# GOT1 (Aspartate aminotransferase) in Cavia porcellus

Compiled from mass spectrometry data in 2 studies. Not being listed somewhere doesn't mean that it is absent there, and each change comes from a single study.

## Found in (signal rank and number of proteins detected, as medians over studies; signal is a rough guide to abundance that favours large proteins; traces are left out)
retina  rank 110 of 6600 (1 study)
cochlea  rank 58 of 1300 (1 study)
choroid  rank 210 of 6700 (1 study)
sclera  rank 220 of 6100 (1 study)